Proteins in conditioned medium of untreated human bone marrow stromal cells (rows 1–204 of 3685)

Human bone marrow-derived multipotent stromal cells (MSC) were kept for 24 hours in serum-free medium without any stimulus. The medium was then collected and concentrated on 3 kDa filters, so it holds what the cells release. This is the baseline secretome against which Wnt-activated and interferon-gamma-licensed preparations were compared, in a study testing whether such preparations protect against autoimmune diabetes in NOD mice.

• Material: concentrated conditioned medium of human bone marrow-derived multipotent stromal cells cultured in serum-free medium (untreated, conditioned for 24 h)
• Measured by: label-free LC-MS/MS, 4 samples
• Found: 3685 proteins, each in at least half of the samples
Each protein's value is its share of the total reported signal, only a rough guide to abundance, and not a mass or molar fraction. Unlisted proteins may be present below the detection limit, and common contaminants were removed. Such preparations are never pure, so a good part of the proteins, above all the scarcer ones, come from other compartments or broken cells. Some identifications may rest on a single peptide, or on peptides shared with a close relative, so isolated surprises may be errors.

1. FN1, Fibronectin — 67000 ppm
2. MMP2, 72 kDa type IV collagenase — 28000 ppm
3. COL1A1, Collagen alpha-1(I) chain — 21000 ppm
4. SERPINE2, Glia-derived nexin — 20000 ppm
5. SPARC, SPARC — 19000 ppm
6. ACTB/ACTG1, Actin, cytoplasmic 1 — 18000 ppm
7. VIM, Vimentin — 14000 ppm
8. TIMP1, Metalloproteinase inhibitor 1 — 13000 ppm
9. SERPINE1, Plasminogen activator inhibitor 1 — 13000 ppm
10. TGFBI, Transforming growth factor-beta-induced protein ig-h3 — 12000 ppm
11. LDHA, L-lactate dehydrogenase A chain — 12000 ppm
12. POSTN, Periostin — 11000 ppm
13. COL1A2, Collagen alpha-2(I) chain — 10000 ppm
14. IGFBP4, Insulin-like growth factor-binding protein 4 — 9800 ppm
15. IGFBP7, Insulin-like growth factor-binding protein 7 — 9100 ppm
16. PFN1, Profilin-1 — 8800 ppm
17. COL6A1, Collagen alpha-1(VI) chain — 8800 ppm
18. BGN, Biglycan — 7700 ppm
19. PKM, Pyruvate kinase PKM — 7500 ppm
20. THBS1, Thrombospondin-1 — 7000 ppm
21. ISLR, Immunoglobulin superfamily containing leucine-rich repeat protein — 6900 ppm
22. IGFBP3, Insulin-like growth factor-binding protein 3 — 6800 ppm
23. COL6A2, Collagen alpha-2(VI) chain — 6800 ppm
24. PTX3, Pentraxin-related protein PTX3 — 6500 ppm
25. TPM4, Tropomyosin alpha-4 chain — 6400 ppm
26. LGALS3BP, Galectin-3-binding protein — 6000 ppm
27. HSPA5, Endoplasmic reticulum chaperone BiP — 5900 ppm
28. FSTL1, Follistatin-related protein 1 — 5500 ppm
29. ALDOA, Fructose-bisphosphate aldolase A — 5400 ppm
30. YWHAE, 14-3-3 protein epsilon — 5300 ppm
31. VCAN, Versican core protein — 5100 ppm
32. PPIB, Peptidyl-prolyl cis-trans isomerase B — 5000 ppm
33. CALU, Calumenin — 4900 ppm
34. PPIA, Peptidyl-prolyl cis-trans isomerase A — 4900 ppm
35. LGALS1, Galectin-1 — 4700 ppm
36. SRGN, Serglycin — 4700 ppm
37. TXN, Thioredoxin — 4600 ppm
38. NME2/NME2P1, Nucleoside diphosphate kinase B — 4600 ppm
39. LDHC/LDHB/LDHAL6A/…, L-lactate dehydrogenase C chain — 4400 ppm
40. LAMC1, Laminin subunit gamma-1 — 4300 ppm
41. COL6A3, Collagen alpha-3(VI) chain — 4300 ppm
42. ENO1, Alpha-enolase — 4200 ppm
43. GAPDH, Glyceraldehyde-3-phosphate dehydrogenase — 4100 ppm
44. ACTN4, Alpha-actinin-4 — 4100 ppm
45. TPI1, Triosephosphate isomerase — 4000 ppm
46. QSOX1, Sulfhydryl oxidase 1 — 3900 ppm
47. SPOCK1, Testican-1 — 3900 ppm
48. TUBA8/TUBA1A/TUBA3D/…, Tubulin alpha-8 chain — 3800 ppm
49. RDX/MSN/EZR, Radixin — 3700 ppm
50. LAMB1, Laminin subunit beta-1 — 3700 ppm
51. LAMA4, Laminin subunit alpha-4 — 3700 ppm
52. TAGLN, Transgelin — 3500 ppm
53. UBA52/RPS27A/UBC/…, Ubiquitin-ribosomal protein eL40 fusion protein — 3400 ppm
54. SERPINH1, Serpin H1 — 3400 ppm
55. MMP1, Interstitial collagenase — 3300 ppm
56. ANXA2/ANXA2P2, Annexin A2 — 3300 ppm
57. P4HB, Protein disulfide-isomerase — 3300 ppm
58. HSP90B1, Endoplasmin — 3200 ppm
59. PLOD2, Procollagen-lysine,2-oxoglutarate 5-dioxygenase 2 — 3100 ppm
60. PGK1, Phosphoglycerate kinase 1 — 3000 ppm
61. TUBB4B/TUBB/TUBB4A, Tubulin beta-4B chain — 2900 ppm
62. FBN1, Fibrillin-1 — 2900 ppm
63. PRDX1, Peroxiredoxin-1 — 2800 ppm
64. PDIA3, Protein disulfide-isomerase A3 — 2800 ppm
65. EEF1A2, Elongation factor 1-alpha 2 — 2800 ppm
66. PCOLCE, Procollagen C-endopeptidase enhancer 1 — 2800 ppm
67. LUM, Lumican — 2800 ppm
68. PGAM1, Phosphoglycerate mutase 1 — 2600 ppm
69. CFL1/CFL2, Cofilin-1 — 2600 ppm
70. LOXL2, Lysyl oxidase homolog 2 — 2400 ppm
71. HSPA8, Heat shock cognate 71 kDa protein — 2300 ppm
72. MDH2, Malate dehydrogenase, mitochondrial — 2300 ppm
73. B2M, Beta-2-microglobulin — 2300 ppm
74. FLNA, Filamin-A — 2300 ppm
75. CALR, Calreticulin — 2300 ppm
76. HSPG2, Basement membrane-specific heparan sulfate proteoglycan core protein — 2200 ppm
77. RPLP2, Large ribosomal subunit protein P2 — 2200 ppm
78. CLU, Clusterin — 2200 ppm
79. ACTC1/ACTA1/ACTA2/…, Actin, alpha cardiac muscle 1 — 2200 ppm
80. TNNC2/CALML3/CALM3/…, Troponin C, skeletal muscle — 2200 ppm
81. RCN1, Reticulocalbin-1 — 2200 ppm
82. SERPINF1, Pigment epithelium-derived factor — 2200 ppm
83. TIMP2, Metalloproteinase inhibitor 2 — 2200 ppm
84. CST3, Cystatin-C — 2100 ppm
85. COL4A2, Collagen alpha-2(IV) chain — 2000 ppm
86. SH3BGRL3, SH3 domain-binding glutamic acid-rich-like protein 3 — 2000 ppm
87. CTHRC1, Collagen triple helix repeat-containing protein 1 — 2000 ppm
88. MDH1, Malate dehydrogenase, cytoplasmic — 1800 ppm
89. THBS2, Thrombospondin-2 — 1800 ppm
90. DCN, Decorin — 1800 ppm
91. RCN3, Reticulocalbin-3 — 1800 ppm
92. TAGLN2, Transgelin-2 — 1800 ppm
93. HNRNPA1, Heterogeneous nuclear ribonucleoprotein A1 — 1800 ppm
94. TPM3, Tropomyosin alpha-3 chain — 1800 ppm
95. ANXA5, Annexin A5 — 1700 ppm
96. PRDX6, Peroxiredoxin-6 — 1700 ppm
97. MIF, Macrophage migration inhibitory factor — 1700 ppm
98. COL3A1, Collagen alpha-1(III) chain — 1700 ppm
99. LOX, Protein-lysine 6-oxidase — 1600 ppm
100. UCHL1, Ubiquitin carboxyl-terminal hydrolase isozyme L1 — 1600 ppm
101. HSP90AA1, Heat shock protein HSP 90-alpha — 1600 ppm
102. EIF4A1, Eukaryotic initiation factor 4A-I — 1600 ppm
103. COTL1, Coactosin-like protein — 1600 ppm
104. VCP, Transitional endoplasmic reticulum ATPase — 1600 ppm
105. GPI, Glucose-6-phosphate isomerase — 1600 ppm
106. PEBP1, Phosphatidylethanolamine-binding protein 1 — 1600 ppm
107. ACTN1, Alpha-actinin-1 — 1600 ppm
108. TXNDC5, Thioredoxin domain-containing protein 5 — 1500 ppm
109. STC2, Stanniocalcin-2 — 1500 ppm
110. GSTP1, Glutathione S-transferase P — 1500 ppm
111. LTBP2, Latent-transforming growth factor beta-binding protein 2 — 1400 ppm
112. EEF1A1P5/EEF1A1, Putative elongation factor 1-alpha-like 3 — 1400 ppm
113. CALD1, Caldesmon — 1400 ppm
114. LASP1, LIM and SH3 domain protein 1 — 1400 ppm
115. MYDGF, Myeloid-derived growth factor — 1400 ppm
116. MYL6, Myosin light polypeptide 6 — 1400 ppm
117. CLSTN1, Calsyntenin-1 — 1400 ppm
118. EEF2, Elongation factor 2 — 1400 ppm
119. S100A6, Protein S100-A6 — 1400 ppm
120. PDIA6, Protein disulfide-isomerase A6 — 1400 ppm
121. PARK7, Parkinson disease protein 7 — 1400 ppm
122. NUCB1, Nucleobindin-1 — 1300 ppm
123. YWHAG, 14-3-3 protein gamma — 1300 ppm
124. FKBP10, Peptidyl-prolyl cis-trans isomerase FKBP10 — 1300 ppm
125. SEMA7A, Semaphorin-7A — 1300 ppm
126. HSPB1, Heat shock protein beta-1 — 1300 ppm
127. CLIC1, Chloride intracellular channel protein 1 — 1300 ppm
128. CD44, CD44 antigen — 1300 ppm
129. HSP90AB1, Heat shock protein HSP 90-beta — 1300 ppm
130. CDH2, Cadherin-2 — 1200 ppm
131. CTTN, Src substrate cortactin — 1200 ppm
132. GAS6, Growth arrest-specific protein 6 — 1200 ppm
133. EEF1B2, Elongation factor 1-beta — 1200 ppm
134. EIF5A2/EIF5AL1/EIF5A, Eukaryotic translation initiation factor 5A-2 — 1200 ppm
135. FKBP1A, Peptidyl-prolyl cis-trans isomerase FKBP1A — 1200 ppm
136. SFN, 14-3-3 protein sigma — 1200 ppm
137. PRKCSH, Glucosidase 2 subunit beta — 1200 ppm
138. WDR1, WD repeat-containing protein 1 — 1200 ppm
139. PLOD1, Procollagen-lysine,2-oxoglutarate 5-dioxygenase 1 — 1100 ppm
140. TPM1, Tropomyosin alpha-1 chain — 1100 ppm
141. ARHGDIA, Rho GDP-dissociation inhibitor 1 — 1100 ppm
142. GALNT5, Polypeptide N-acetylgalactosaminyltransferase 5 — 1100 ppm
143. CAPZA1, F-actin-capping protein subunit alpha-1 — 1100 ppm
144. CTSB, Cathepsin B — 1100 ppm
145. PROCR, Endothelial protein C receptor — 1100 ppm
146. SRPX2, Sushi repeat-containing protein SRPX2 — 1100 ppm
147. COL12A1, Collagen alpha-1(XII) chain — 1100 ppm
148. ACLY, ATP-citrate synthase — 1100 ppm
149. B4GALT1, Beta-1,4-galactosyltransferase 1 — 1100 ppm
150. POTEJ/POTEE/POTEI/…, POTE ankyrin domain family member J — 1100 ppm
151. HNRNPA2B1, Heterogeneous nuclear ribonucleoproteins A2/B1 — 1100 ppm
152. EFEMP1, EGF-containing fibulin-like extracellular matrix protein 1 — 1100 ppm
153. ARPC2, Actin-related protein 2/3 complex subunit 2 — 1100 ppm
154. GDI2, Rab GDP dissociation inhibitor beta — 1100 ppm
155. PSAP, Prosaposin — 1000 ppm
156. CLEC11A, C-type lectin domain family 11 member A — 1000 ppm
157. COL5A1, Collagen alpha-1(V) chain — 990 ppm
158. SERPINB2, Plasminogen activator inhibitor 2 — 990 ppm
159. IGFBP2, Insulin-like growth factor-binding protein 2 — 980 ppm
160. PNP, Purine nucleoside phosphorylase — 970 ppm
161. RPL10A, Large ribosomal subunit protein uL1 — 970 ppm
162. CSRP1, Cysteine and glycine-rich protein 1 — 950 ppm
163. TKT, Transketolase — 940 ppm
164. AHNAK, Neuroblast differentiation-associated protein AHNAK — 940 ppm
165. LMNA, Prelamin-A/C — 930 ppm
166. HTRA1, Serine protease HTRA1 — 930 ppm
167. VASN, Vasorin — 920 ppm
168. ANXA6, Annexin A6 — 920 ppm
169. PSMA7, Proteasome subunit alpha type-7 — 910 ppm
170. OLFML3, Olfactomedin-like protein 3 — 900 ppm
171. GSTO1, Glutathione S-transferase omega-1 — 900 ppm
172. TPT1, Translationally-controlled tumor protein — 900 ppm
173. RPS9, Small ribosomal subunit protein uS4 — 880 ppm
174. NID2, Nidogen-2 — 860 ppm
175. C1S, Complement C1s subcomponent — 850 ppm
176. ADAMTS1, A disintegrin and metalloproteinase with thrombospondin motifs 1 — 850 ppm
177. IGFBP6, Insulin-like growth factor-binding protein 6 — 840 ppm
178. TUBA1A/TUBA3D/TUBA3C/…, Tubulin alpha-1A chain — 840 ppm
179. TGM2, Protein-glutamine gamma-glutamyltransferase 2 — 830 ppm
180. VCL, Vinculin — 820 ppm
181. EDIL3, EGF-like repeat and discoidin I-like domain-containing protein 3 — 820 ppm
182. RPS12, Small ribosomal subunit protein eS12 — 820 ppm
183. ANPEP, Aminopeptidase N — 810 ppm
184. MYL9, Myosin regulatory light polypeptide 9 — 810 ppm
185. CUTA, Protein CutA — 810 ppm
186. PAPPA, Pappalysin-1 — 800 ppm
187. INHBA, Inhibin beta A chain — 790 ppm
188. CHI3L1, Chitinase-3-like protein 1 — 790 ppm
189. PSMA4, Proteasome subunit alpha type-4 — 790 ppm
190. PRSS23, Serine protease 23 — 790 ppm
191. PRDX2, Peroxiredoxin-2 — 780 ppm
192. SERPINB6, Serpin B6 — 780 ppm
193. ACTR3, Actin-related protein 3 — 770 ppm
194. RPL6, Large ribosomal subunit protein eL6 — 770 ppm
195. CD248, Endosialin — 760 ppm
196. FKBP2, Peptidyl-prolyl cis-trans isomerase FKBP2 — 760 ppm
197. ACTR2, Actin-related protein 2 — 750 ppm
198. PRDX3, Thioredoxin-dependent peroxide reductase, mitochondrial — 730 ppm
199. NUCB2, Nucleobindin-2 — 730 ppm
200. TXNRD1, Thioredoxin reductase 1, cytoplasmic — 730 ppm
201. EEF1D, Elongation factor 1-delta — 730 ppm
202. FBLN1, Fibulin-1 — 730 ppm
203. LXN, Latexin — 720 ppm
204. TXNDC17, Thioredoxin domain-containing protein 17 — 720 ppm

Extracellular matrix proteins lead the list: fibronectin, collagen I and VI chains, SPARC, TGFBI, periostin and biglycan, with the protease MMP2 and the inhibitors TIMP1, SERPINE1 and SERPINE2, a typical fibroblast-like stromal secretome. Cytoplasmic proteins such as actin, vimentin, LDHA, PKM and GAPDH are also prominent, as is usual in conditioned medium, where some content comes from damaged cells and vesicles.